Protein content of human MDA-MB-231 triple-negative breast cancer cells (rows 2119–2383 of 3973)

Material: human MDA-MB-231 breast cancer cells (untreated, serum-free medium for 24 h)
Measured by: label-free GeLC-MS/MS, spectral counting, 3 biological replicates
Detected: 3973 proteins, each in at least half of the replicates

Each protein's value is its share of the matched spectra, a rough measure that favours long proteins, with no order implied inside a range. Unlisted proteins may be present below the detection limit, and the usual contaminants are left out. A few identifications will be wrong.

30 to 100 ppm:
ABI1
ACAD9
ACSL1
ACTR10
AFAP1L2
AFF4
AGFG1
AGK
AKAP13
AKR1C1
AKR1C3/AKR1C4
ANAPC5
ANTXR2
AP3S1
APAF1
APOO
ARFGAP1
ARHGAP5
ARID1A
ARMT1
ASAP1
ATG2A
ATP13A1
ATP5MK
ATP6V0A2
ATP6V1B1
ATP6V1G1/ATP6V1G2
B2M
BCAT1
BCAT2
BICD2
BRD2
BRD4/BRDT
BYSL
CARD19
CARHSP1
CARM1
CCDC88A
CCN2
CD151
CD63
CDC23
CDKN2AIP
CEP55
CGAS
CHAMP1
CHERP
CHMP4B
CIAPIN1
CLPTM1L
COPS8
COX6B1
CPNE8/CPNE5/CPNE9/…
CRLF3
CRYBG1
CSNK2B
CSRP2
CUTA
DAP3
DCAF8
DDRGK1
DHPS
DIS3L2
DNPEP
DNPH1
DTD1
DYNC1LI2
EBF2
ECH1
ECI2
EIF2B3
EMG1
ENAH/EVL
ENDOD1
ERCC3
EXOC1
EXOC2
FAM162A
FAM3C
FAM91A1/LINC00869
FBXL18
FCHO2
FKBP15
FUT8
GEMIN4
GLRX
GMPPA
GMPR2
GOLGA5
GOLT1B
GPRC5C
GRWD1
GSDMD
GSTK1
GSTM1
GSTZ1
GTF2F2
GTF3C4
H1-0
HERC5
HEXIM1
HKDC1
HNRNPLL
IFI35
IMPDH1
IPO11
ISOC1
KIF13B
KIF20A
KIFC1
KRR1
LIN7C
LRBA
LRP1
LRRC57
LRRC8A
LSM2
LSM6
LZTFL1
M6PR
MAP4K5
MARCKSL1
MGST3
MIA3
MICAL2
MMP14/MMP24
MPDU1
MPZL1
MRPL12
MRPL13
MRPL46
MRPS18B
MRPS23
MRPS25
MRPS35
MT-ATP8
MTX2
MVD
MVK
MYCBP2
MYO9B
NACC1/NACC2
NCOR1
NCOR2
NDRG3
NDUFB9
NDUFS8
NDUFV1
NEDD8
NELFA
NLN
NQO2
NT5C2
NUB1
NUMB
NUP37
NUP43
NUP50
NUP54
NUP85
OSGEP
OSTF1
OXCT1/OXCT2
PABPN1/BCL2L2/PABPN1L
PACS1
PBDC1
PBRM1
PCM1
PDCD10
PDXK
PFDN5
PGP
PHYHD1
PI4K2A
PLAUR
PNPLA6/PNPLA7
POLA1
PPIL3
PPM1A
PPP1CB
PPP1R14B
PPP1R7
PPP2R2A/PPP2R2D/PPP2R2C
PPT1
PRKAG1
PRNP
PSME4
PSMG1
PTBP3
PTCD3
PTRH2
RAB27A
RAB5A
RAB8A
RAB9A/RAB9B
RABEP1
RABL6
RALA
RBBP9
RBMS2
RFC4
RIF1
RIOX1
RNF20
RNF214
ROCK1
RPL37A/RPL37AP8
RPS15
RPS6KA3/MAST3/MAST1
SBNO1/SBNO2
SCAF11
SCAMP1
SCAMP4
SDSL
SEC61A1/SEC61A2
SEC61G
SEPHS1
SEPTIN10
SF3B5
SLAIN2
SLC25A10
SLC25A12
SLFN5/SLFN12/SLFN12L
SMAD3/SMAD9
SMAP
SNAP29
SNF8
SNRPE
SPAG7
SPART
SPCS3
SPINT1
SRP19
STAT2
SUCLG1
SUGP2
SUMO2/SUMO4/SUMO3
SURF4
SUZ12
TACC1
TAOK3
TEX10
THUMPD1
TIGAR
TOLLIP
TOR1AIP2
TP53RK
TPM1
TPP1
TRIM33
TRMT1
TRMT10C
TST
UBAP2
UBXN7
UPF2
URB1
VAC14
VPS50
WBP2
WDR48
YTHDF3
ZC3H15
ZC3H4
ZNF207